**ZNF286A (Zinc finger protein 286A) in Homo sapiens [Q9HBT8]**

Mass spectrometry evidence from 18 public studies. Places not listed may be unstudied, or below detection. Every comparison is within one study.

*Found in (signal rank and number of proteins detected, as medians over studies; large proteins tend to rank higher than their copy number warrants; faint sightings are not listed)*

- 2-cell embryo	no. 2600 of 6100 (1 study)
- glioma stem cells	no. 3400 of 7000 (1 study)
- KCNR cells	no. 5100 of 8700 (1 study)
- MAST109 cells	no. 5100 of 8700 (1 study)
- embryoid bodies	no. 5900 of 9500 (1 study)
- induced pluripotent stem cells	no. 5400 of 8100 (3 studies, 4700 to 6100)
- MCF7 cells	no. 5900 of 8600 (1 study)
- iPSC-derived cardiomyocytes	no. 7400 of 11000 (1 study)

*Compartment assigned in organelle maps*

- cytosol (UniProt gives nucleus)	HEK293 cells

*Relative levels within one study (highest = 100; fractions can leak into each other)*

- fractions of HEK293T cells: REEP5-positive ER membrane vesicles 100, microsomes 98, whole 41
- fractions of HEK293T cells: microsomes 100, SEC61b-positive ER membrane vesicles 93, whole 42

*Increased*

- hypoxia (1% O2, 1 week) vs normoxia (21% O2) — human HEK293 wild-type cells — 2.2-fold (n=3)

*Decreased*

- vemurafenib (24 h) vs untreated — human A375 melanoma cells — quantified only in untreated (n=3)
- induced hepatocytes vs iPSCs, both control — induced hepatocytes differentiated from human iPSCs in culture vs human induced pluripotent stem cells — 3.8-fold (n=5)
- Ngn2-induced neurons (18 days) vs hiPSCs — human hiPSC-derived Ngn2-induced neurons vs human hiPSCs — 2.8-fold (n=2)
- day 10 of neuronal differentiation vs undifferentiated iPSCs — human KOLF2.1J iPSCs differentiated into neurons in culture — 3.3-fold (n=5)
- day 14 of neuronal differentiation vs undifferentiated iPSCs — human KOLF2.1J iPSCs differentiated into neurons in culture — 3.8-fold (n=5)
- day 21 of neuronal differentiation vs undifferentiated iPSCs — human KOLF2.1J iPSCs differentiated into neurons in culture — 2.5-fold (n=5)
- day 11 of differentiation vs day 0 iPSCs — human Ff-I01 iPSCs differentiated into hepatocyte-like cells in 2D culture — 1.5-fold (n=3)
- day 13 of differentiation vs day 0 iPSCs — human Ff-I01 iPSCs differentiated into hepatocyte-like cells in 2D culture — 3-fold (n=3)
- day 17 of differentiation vs day 0 iPSCs — human Ff-I01 iPSCs differentiated into hepatocyte-like cells in 2D culture — 4.5-fold (n=2)
- day 21 of differentiation vs day 0 iPSCs — human Ff-I01 iPSCs differentiated into hepatocyte-like cells in 2D culture — 4.5-fold (n=3)
- ALKAL2 with lorlatinib vs ALKAL2 alone, 24 h — human NB1 neuroblastoma cells — 1.4-fold (n=2)

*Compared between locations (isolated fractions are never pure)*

- microsomes vs cell lysate — human HEK293T cells expressing cleavable epitope-tagged REEP5 — 2.3-fold higher (n=3)
- microsomes vs cell lysate — human HEK293T cells expressing cleavable epitope-tagged SEC61b — 2.3-fold higher (n=3)

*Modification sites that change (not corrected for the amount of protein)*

- S16 phosphorylation (Q9HBT8): copanlisib (24 h) vs vehicle control (24 h) — human pancreatic ductal adenocarcinoma cells — 1.9-fold lower (n=3)
- S16 phosphorylation (Q9HBT8): copanlisib plus subasumstat (24 h) vs vehicle control (24 h) — human pancreatic ductal adenocarcinoma cells — 1.6-fold lower (n=3)
- S19 phosphorylation (Q9HBT8): 4 days vs 0 min of differentiation — human pluripotent stem cells differentiating into cerebral organoids — 1.5-fold higher (n=4)
- S41 phosphorylation (Q9HBT8): copanlisib (24 h) vs vehicle control (24 h) — human pancreatic ductal adenocarcinoma cells — 3.1-fold lower (n=3)
- S41 phosphorylation (Q9HBT8): copanlisib plus subasumstat (24 h) vs vehicle control (24 h) — human pancreatic ductal adenocarcinoma cells — 2.5-fold lower (n=3)